== Pla2g12a (Group XIIA secretory phospholipase A2) in Mus musculus ==

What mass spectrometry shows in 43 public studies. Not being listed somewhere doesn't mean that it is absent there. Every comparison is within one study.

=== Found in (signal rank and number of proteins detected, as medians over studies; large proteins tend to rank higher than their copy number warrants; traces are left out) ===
• skeletal muscle fibers | rank 1100 of 1800 (1 study)
• full-grown oocytes | rank 1800 of 3400 (1 study)
• gonadal white adipocytes | rank 3100 of 7600 (1 study)
• gastrocnemius muscle | rank 2400 of 4700 (2 studies, 1500 to 3300)
• right ventricle | rank 2700 of 5100 (1 study)
• CD4+ T cells | rank 2900 of 5900 (2 studies, 2700 to 3100)
• brain endothelial cells | rank 2900 of 5500 (1 study)
• heart | rank 2700 of 4500 (2 studies, 2300 to 3100)
• epididymal white adipose tissue | rank 3400 of 6700 (2 studies, 3200 to 3500)
• cardiac outflow tract | rank 3400 of 6200 (1 study)
• diaphragm | rank 3400 of 6100 (1 study)
• pancreatic islets | rank 3300 of 5700 (2 studies, 2600 to 4100)
• BV-2 cells | rank 4000 of 8100 (1 study)
• cytotoxic T cells | rank 3700 of 6600 (1 study)
• lymph node T cells | rank 3800 of 7000 (1 study)
• testis | rank 4400 of 8300 (2 studies, 3700 to 5000)
• pancreas | rank 4400 of 7900 (1 study)
• subcutaneous adipose tissue | rank 4600 of 8700 (1 study)
• pancreatic cancer cells | rank 4200 of 7100 (1 study)
• visceral adipose tissue | rank 4700 of 8700 (1 study)
• CD8+ T cells | rank 4500 of 6900 (2 studies, 4300 to 4600)
• liver | rank 4700 of 7000 (1 study)
• brown adipose tissue | rank 5100 of 7900 (1 study)
• Th2 cells | rank 4900 of 7200 (1 study)
• embryonic fibroblasts | rank 5500 of 8900 (2 studies, 5300 to 5600)
• lung fibroblasts | rank 4900 of 7100 (1 study)

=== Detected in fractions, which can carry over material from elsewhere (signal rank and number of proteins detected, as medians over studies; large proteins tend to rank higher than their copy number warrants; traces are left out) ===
• gonadal white adipocytes, culture medium | rank 1900 of 6900 (1 study)

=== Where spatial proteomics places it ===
• endoplasmic reticulum and golgi apparatus (UniProt gives secreted and cytoplasm) | E14TG2a cells

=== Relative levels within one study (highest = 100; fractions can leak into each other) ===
• BV-2 cells 100, microglia 39

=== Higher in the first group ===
• LPS and IL-4 (24 h) vs naive, in CD19+ B cells sorted from lymph nodes of adult C57BL/6 mice: 3-fold (n=3)
• TLR9 ligand added vs none, in wild-type B cells stimulated with anti-IgM and anti-CD40, in splenic CD23+ B cells from mice, purified and stimulated in vitro: 1.6-fold (n=4)
• TLR9 ligand added vs none, in Rock1 knockout B cells stimulated with anti-IgM and anti-CD40, in splenic CD23+ B cells from mice, purified and stimulated in vitro: 1.7-fold (n=4)
• anti-CD40 + IL-4 (40 h) vs naive, in B cells purified from lymph nodes of adult C57BL/6 mice: 8.8-fold (n=3)
• anti-IgM + anti-CD40 + IL-4 (40 h) vs naive, in B cells purified from lymph nodes of adult C57BL/6 mice: 6.6-fold (n=3)
• anti-IgM + IL-4 (40 h) vs naive, in B cells purified from lymph nodes of adult C57BL/6 mice: 7.8-fold (n=3)
• methyl beta-cyclodextrin (24 h) vs vehicle, in membrane fraction of bone marrow cells from INR leukemic mice cultured ex vivo: 1.9-fold (n=3)
• CD3/CD28 activation for 48 h vs non-stimulated, empty vector, in primary CD4+ T cells from mice transduced with an empty vector: 2.3-fold (n=4)
• CYLD-deficient vs wild-type, day 4 of reprogramming, in mouse embryonic fibroblasts and early iPSC colonies during reprogramming with Yamanaka factors: 2.1-fold (n=3)
• day 3 vs day 0 of reprogramming, wild-type, in mouse embryonic fibroblasts and early iPSC colonies during reprogramming with Yamanaka factors: quantified only in WT day 3 (n=3)
• wild-type Citrobacter rodentium infection vs uninfected, in intestinal epithelial cells isolated from the colon of mice: 1.3-fold (n=2)
• CCl4 vs olive oil control, in liver of male C57BL/6 mice: 1.8-fold (n=3)
• postnatal day 15 vs day 10, in oocytes isolated from mouse ovaries: 3.2-fold (n=6)

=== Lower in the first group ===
• anti-CD40 (40 h) vs naive, in B cells purified from lymph nodes of adult C57BL/6 mice: quantified only in naive (n=3)
• blastocyst vs full-grown oocyte, in blastocysts from C57BL/6J female x PWK/PhJ male mice, cultured in vitro from 8-cell embryos vs full-grown oocytes of C57BL/6J female mice: quantified only in Full-grown oocyte (n=2)
• NPLC0393 vs no NPLC0393, both with CCl4, in liver of male C57BL/6 mice: 1.9-fold (n=3)
• 24 h 2D culture of primary hepatocytes vs whole liver, in primary hepatocytes isolated from liver of adult male C57BL/6NTac mice and 2D-cultured vs liver of adult male C57BL/6NTac mice: 2.5-fold (n=8)
• 8 weeks vs 4 weeks of age, in spleen of C57BL/6J mice: 2-fold (n=10)

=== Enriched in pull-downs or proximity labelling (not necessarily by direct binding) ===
• biotin added vs no biotin, after yeast cell uptake, in streptavidin pull-downs from mouse MuTuDC dendritic cells expressing TurboID-IRAP: quantified only in with biotin (n=4)

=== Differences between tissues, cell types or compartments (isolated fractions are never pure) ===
• isolated brain endothelial cells vs full brain tissue, in Mus musculus: 1.8-fold lower (n=4)